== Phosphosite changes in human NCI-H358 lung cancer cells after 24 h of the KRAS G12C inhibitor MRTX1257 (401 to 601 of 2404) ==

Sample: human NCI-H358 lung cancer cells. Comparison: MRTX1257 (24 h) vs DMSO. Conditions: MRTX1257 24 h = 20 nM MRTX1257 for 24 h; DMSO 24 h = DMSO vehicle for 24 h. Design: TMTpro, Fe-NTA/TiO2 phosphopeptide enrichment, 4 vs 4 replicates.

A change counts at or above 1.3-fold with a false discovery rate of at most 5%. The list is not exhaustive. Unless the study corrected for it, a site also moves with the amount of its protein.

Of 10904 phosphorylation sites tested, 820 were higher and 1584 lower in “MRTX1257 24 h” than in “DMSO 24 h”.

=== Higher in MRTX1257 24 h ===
BCL9L S1017 [Q86UU0]: 1.6-fold, 4/4 agree; PSD4 S1039 [Q8NDX1]: 1.6-fold, 4/4 agree; INTS1 S104 [Q8N201]: 1.6-fold, 4/4 agree; PHACTR2 S522 [O75167]: 1.6-fold, 4/4 agree; SET S7 [Q01105]: 1.6-fold, 4/4 agree; INF2 T1179 [Q27J81]: 1.6-fold, 4/4 agree; ZNF609 S804 [O15014]: 1.6-fold, 4/4 agree; TRA2B S99 [P62995]: 1.6-fold, 4/4 agree; INTS1 T83 [Q8N201]: 1.6-fold, 4/4 agree; SRRM2 S1444 [Q9UQ35]: 1.6-fold, 4/4 agree; SVIL S549 [O95425]: 1.6-fold, 4/4 agree.
CHEK2 S260 [O96017]: 1.6-fold, 4/4 agree; CCDC97 S257 [Q96F63]: 1.6-fold, 4/4 agree; PHLDB1 S461 [Q86UU1]: 1.6-fold, 4/4 agree; ZNF740 S44 [Q8NDX6]: 1.6-fold, 4/4 agree; LRRFIP2 S320 [Q9Y608]: 1.6-fold, 4/4 agree; TOP2B S1552 [Q02880]: 1.6-fold, 4/4 agree; RALGPS1 S292 [Q5JS13]: 1.6-fold, 4/4 agree; CUL3 S737 [Q13618]: 1.6-fold, 4/4 agree; ABCA2 T2412 [Q9BZC7]: 1.6-fold, 4/4 agree; YTHDC1 S146 [Q96MU7]: 1.6-fold, 4/4 agree; TOP2B S1413 [Q02880]: 1.6-fold, 4/4 agree.
PTMS S5 [P20962]: 1.6-fold, 4/4 agree; FAM117A S67 [Q9C073]: 1.6-fold, 4/4 agree; NCOR1 S1758 [O75376]: 1.6-fold, 4/4 agree; NR2F6 S40 [P10588]: 1.6-fold, 4/4 agree; PCYT1A T342 [P49585]: 1.6-fold, 4/4 agree; ANKRD12 S149 [Q6UB98]: 1.6-fold, 4/4 agree; BCL6 S333 [P41182]: 1.6-fold, 4/4 agree; PLEKHG1 S497 [Q9ULL1]: 1.6-fold, 4/4 agree; SRRM2 S820 [Q9UQ35]: 1.6-fold, 4/4 agree; FNBP4 S499 [Q8N3X1]: 1.6-fold, 4/4 agree; SRRM2 S1552 [Q9UQ35]: 1.6-fold, 4/4 agree.
HMGN3 S93 [Q15651]: 1.6-fold, 4/4 agree; SCRIB S1306 [Q14160]: 1.6-fold, 4/4 agree; HTATSF1 S714 [O43719]: 1.6-fold, 4/4 agree; IRF2BP2 S457 [Q7Z5L9]: 1.6-fold, 4/4 agree; PARN S587 [O95453]: 1.6-fold, 4/4 agree; BCL9 T155 [O00512]: 1.6-fold, 4/4 agree; FAM117A S428 [Q9C073]: 1.6-fold, 4/4 agree; PLCH1 S1535 [Q4KWH8]: 1.6-fold, 4/4 agree; RGL3 S569 [Q3MIN7]: 1.6-fold, 4/4 agree; FKBP15 S1114 [Q5T1M5]: 1.6-fold, 4/4 agree; UBL4A S90 [P11441]: 1.6-fold, 4/4 agree.
CHAMP1 S204 [Q96JM3]: 1.6-fold, 4/4 agree; C6orf132 S438 [Q5T0Z8]: 1.6-fold, 4/4 agree; EPN3 T495 [Q9H201]: 1.6-fold, 4/4 agree; NIPBL S280 [Q6KC79]: 1.6-fold, 4/4 agree; DYNC1LI1 S405 [Q9Y6G9]: 1.6-fold, 4/4 agree; HABP4 S108 [Q5JVS0]: 1.6-fold, 4/4 agree; AREL1 S337 [O15033]: 1.6-fold, 4/4 agree; EPB41L1 S648 [Q9H4G0]: 1.6-fold, 4/4 agree; KIF13B S1391 [Q9NQT8]: 1.6-fold, 4/4 agree; SRRM2 S1824 [Q9UQ35]: 1.6-fold, 4/4 agree; RAI1 S683 [Q7Z5J4]: 1.6-fold, 4/4 agree.
NRIP1 S252 [P48552]: 1.6-fold, 4/4 agree; NR2F6 S34 [P10588]: 1.6-fold, 4/4 agree; SHANK2 S473 [Q9UPX8]: 1.6-fold, 4/4 agree; PDS5B S1182 [Q9NTI5]: 1.6-fold, 4/4 agree; DOK1 S460 [Q99704]: 1.6-fold, 4/4 agree; GLCCI1 S398 [Q86VQ1]: 1.6-fold, 4/4 agree; PHLDB1 S349 [Q86UU1]: 1.6-fold, 4/4 agree; CROCC S1451 [Q5TZA2]: 1.6-fold, 4/4 agree; CHAMP1 S445 [Q96JM3]: 1.6-fold, 4/4 agree; ARHGEF17 S829 [Q96PE2]: 1.6-fold, 4/4 agree; SPAG9 S733 [O60271]: 1.6-fold, 4/4 agree.
BUD13 T159 [Q9BRD0]: 1.6-fold, 4/4 agree; EPB41L1 S650 [Q9H4G0]: 1.6-fold, 4/4 agree; NAV1 S760 [Q8NEY1]: 1.6-fold, 4/4 agree; SYNE2 S4108 [Q8WXH0]: 1.6-fold, 4/4 agree; ALAD S215 [P13716]: 1.6-fold, 4/4 agree; BCL9 S687 [O00512]: 1.6-fold, 4/4 agree; ABLIM1 S426 [O14639]: 1.6-fold, 4/4 agree; KHSRP T100 [Q92945]: 1.6-fold, 4/4 agree; KLC4 S565 [Q9NSK0]: 1.6-fold, 4/4 agree; HDAC2 S424 [Q92769]: 1.6-fold, 4/4 agree; TP53BP1 S525 [Q12888]: 1.6-fold, 4/4 agree.
USP36 S614 [Q9P275]: 1.6-fold, 4/4 agree; TP53BP1 S1068 [Q12888]: 1.5-fold, 4/4 agree; BCL2L13 S370 [Q9BXK5]: 1.5-fold, 4/4 agree; FRK S37 [P42685]: 1.5-fold, 4/4 agree; FOXD2 S96 [O60548]: 1.5-fold, 4/4 agree; GPATCH8 S976 [Q9UKJ3]: 1.5-fold, 4/4 agree; FOXO1 S287 [Q12778]: 1.5-fold, 4/4 agree; SAMHD1 S18 [Q9Y3Z3]: 1.5-fold, 4/4 agree; PPP1R13L S268 [Q8WUF5]: 1.5-fold, 4/4 agree; FAM117B S194 [Q6P1L5]: 1.5-fold, 4/4 agree; NUMA1 S395 [Q14980]: 1.5-fold, 4/4 agree.
EYA1 S19 [Q99502]: 1.5-fold, 4/4 agree; KMT2E S837 [Q8IZD2]: 1.5-fold, 4/4 agree; ACIN1 S328 [Q9UKV3]: 1.5-fold, 4/4 agree; SRSF6 S316 [Q13247]: 1.5-fold, 4/4 agree; ARHGEF17 S914 [Q96PE2]: 1.5-fold, 4/4 agree; ARID1A S1184 [O14497]: 1.5-fold, 4/4 agree; BCL9 S917 [O00512]: 1.5-fold, 4/4 agree; RALY S135 [Q9UKM9]: 1.5-fold, 4/4 agree; SYTL5 S356 [Q8TDW5]: 1.5-fold, 4/4 agree; RIN2 S486 [Q8WYP3]: 1.5-fold, 4/4 agree; PPP1R13L S102 [Q8WUF5]: 1.5-fold, 4/4 agree.
PRAG1 S740 [Q86YV5]: 1.5-fold, 4/4 agree.

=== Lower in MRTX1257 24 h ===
NPAT S1296 [Q14207]: 2.4-fold, 4/4 agree; PPP2R3A S562 [Q06190]: 2.4-fold, 4/4 agree; ZZZ3 S82 [Q8IYH5]: 2.4-fold, 4/4 agree; WEE1 T190 [P30291]: 2.4-fold, 4/4 agree; NCAPD3 S1384 [P42695]: 2.4-fold, 4/4 agree; MACC1 S533 [Q6ZN28]: 2.4-fold, 4/4 agree; SMARCC1 T398 [Q92922]: 2.4-fold, 4/4 agree; ZNF507 S487 [Q8TCN5]: 2.4-fold, 4/4 agree; STRIP1 S63 [Q5VSL9]: 2.4-fold, 4/4 agree; E2F8 S417 [A0AVK6]: 2.4-fold, 4/4 agree; IRS2 S1100 [Q9Y4H2]: 2.4-fold, 4/4 agree; AKAP1 S151 [Q92667]: 2.4-fold, 4/4 agree; ZNF644 S1189 [Q9H582]: 2.4-fold, 4/4 agree; SUCO S1103 [Q9UBS9]: 2.4-fold, 4/4 agree; SPDL1 S555 [Q96EA4]: 2.4-fold, 4/4 agree; SLC38A1 S52 [Q9H2H9]: 2.4-fold, 4/4 agree; MGA S56 [Q8IWI9]: 2.4-fold, 4/4 agree; ARHGAP21 S924 [Q5T5U3]: 2.3-fold, 4/4 agree; MIDEAS S996 [Q6PJG2]: 2.3-fold, 4/4 agree; FHOD1 S523 [Q9Y613]: 2.3-fold, 4/4 agree; CENPC S73 [Q03188]: 2.3-fold, 4/4 agree; RRP1B S732 [Q14684]: 2.3-fold, 4/4 agree; PARP10 S431 [Q53GL7]: 2.3-fold, 4/4 agree; SLBP S182 [Q14493]: 2.3-fold, 4/4 agree; ERRFI1 S251 [Q9UJM3]: 2.3-fold, 4/4 agree; TSC22D4 S279 [Q9Y3Q8]: 2.3-fold, 4/4 agree; TP53BP1 S1678 [Q12888]: 2.3-fold, 4/4 agree; CBX4 S415 [O00257]: 2.3-fold, 4/4 agree.
KRI1 S639 [Q8N9T8]: 2.3-fold, 4/4 agree; MPRIP S619 [Q6WCQ1]: 2.3-fold, 4/4 agree; PTPN2 S304 [P17706]: 2.3-fold, 4/4 agree; FASN T2204 [P49327]: 2.3-fold, 4/4 agree; NOP2 S732 [P46087]: 2.3-fold, 4/4 agree; IRS2 S365 [Q9Y4H2]: 2.3-fold, 4/4 agree; ESCO2 S244 [Q56NI9]: 2.3-fold, 4/4 agree; GTF3C1 T514 [Q12789]: 2.3-fold, 4/4 agree; KNOP1 S238 [Q1ED39]: 2.3-fold, 4/4 agree; RBL1 S988 [P28749]: 2.3-fold, 4/4 agree; TCF20 S1335 [Q9UGU0]: 2.3-fold, 4/4 agree; HLCS S79 [P50747]: 2.3-fold, 4/4 agree; KAT6A S974 [Q92794]: 2.3-fold, 4/4 agree; C2orf49 T198 [Q9BVC5]: 2.3-fold, 4/4 agree; NUFIP2 S629 [Q7Z417]: 2.3-fold, 4/4 agree; TERF2 S365 [Q15554]: 2.3-fold, 4/4 agree; FLNA S2158 [P21333]: 2.3-fold, 4/4 agree; FBXO28 S344 [Q9NVF7]: 2.3-fold, 4/4 agree; TCOF1 T983 [Q13428]: 2.3-fold, 4/4 agree; UCKL1 S56 [Q9NWZ5]: 2.3-fold, 4/4 agree; BOD1L1 S868 [Q8NFC6]: 2.3-fold, 4/4 agree; MCPH1 S333 [Q8NEM0]: 2.3-fold, 4/4 agree; WIZ S996 [O95785]: 2.3-fold, 4/4 agree; ARHGAP5 S590 [Q13017]: 2.3-fold, 4/4 agree; RPS5 S142 [P46782]: 2.3-fold, 4/4 agree; RIF1 S2176 [Q5UIP0]: 2.3-fold, 4/4 agree; FAM111A S12 [Q96PZ2]: 2.3-fold, 4/4 agree; ZNF574 T152 [Q6ZN55]: 2.3-fold, 4/4 agree.
RIF1 S782 [Q5UIP0]: 2.3-fold, 4/4 agree; EIF4G1 S1147 [Q04637]: 2.3-fold, 4/4 agree; BUD13 S127 [Q9BRD0]: 2.3-fold, 4/4 agree; KDM3B S289 [Q7LBC6]: 2.3-fold, 4/4 agree; SLBP S23 [Q14493]: 2.3-fold, 4/4 agree; NCL T69 [P19338]: 2.3-fold, 4/4 agree; MARCKS S101 [P29966]: 2.3-fold, 4/4 agree; EIF4G1 S1231 [Q04637]: 2.2-fold, 4/4 agree; CHAMP1 S507 [Q96JM3]: 2.2-fold, 4/4 agree; SMARCAD1 T71 [Q9H4L7]: 2.2-fold, 4/4 agree; CENPC T130 [Q03188]: 2.2-fold, 4/4 agree; SCAPER S86 [Q9BY12]: 2.2-fold, 4/4 agree; GTF2F1 T389 [P35269]: 2.2-fold, 4/4 agree; NOP9 S7 [Q86U38]: 2.2-fold, 4/4 agree; PHF8 S1021 [Q9UPP1]: 2.2-fold, 4/4 agree; LIN9 S65 [Q5TKA1]: 2.2-fold, 4/4 agree; RANBP10 S369 [Q6VN20]: 2.2-fold, 4/4 agree; BHLHE40 S207 [O14503]: 2.2-fold, 4/4 agree; USP34 T3350 [Q70CQ2]: 2.2-fold, 4/4 agree; CENPC S773 [Q03188]: 2.2-fold, 4/4 agree; CENPT S47 [Q96BT3]: 2.2-fold, 4/4 agree; PHF2 S899 [O75151]: 2.2-fold, 4/4 agree; MTBP S639 [Q96DY7]: 2.2-fold, 4/4 agree; RSF1 S397 [Q96T23]: 2.2-fold, 4/4 agree; EPS8L2 S570 [Q9H6S3]: 2.2-fold, 4/4 agree; UNG S64 [P13051]: 2.2-fold, 4/4 agree; WDCP S690 [Q9H6R7]: 2.2-fold, 4/4 agree; CHAF1B T503 [Q13112]: 2.2-fold, 4/4 agree.
CDT1 T29 [Q9H211]: 2.2-fold, 4/4 agree; RIF1 S1046 [Q5UIP0]: 2.2-fold, 4/4 agree; STK10 T952 [O94804]: 2.2-fold, 4/4 agree; ERRFI1 S302 [Q9UJM3]: 2.2-fold, 4/4 agree; RBL2 S1080 [Q08999]: 2.2-fold, 4/4 agree; BRCA1 S1280 [P38398]: 2.2-fold, 4/4 agree; PPID S201 [Q08752]: 2.2-fold, 4/4 agree; TNS4 T347 [Q8IZW8]: 2.2-fold, 4/4 agree; GON4L S346 [Q3T8J9]: 2.2-fold, 4/4 agree; NBN S432 [O60934]: 2.2-fold, 4/4 agree; C9orf40 S76 [Q8IXQ3]: 2.2-fold, 4/4 agree; CRYBG1 S1326 [Q9Y4K1]: 2.2-fold, 4/4 agree; RPL12 S38 [P30050]: 2.2-fold, 4/4 agree; CHAMP1 S603 [Q96JM3]: 2.2-fold, 4/4 agree; RBL1 S1041 [P28749]: 2.2-fold, 4/4 agree; OXR1 S202 [Q8N573]: 2.2-fold, 4/4 agree; TRAPPC12 S182 [Q8WVT3]: 2.2-fold, 4/4 agree.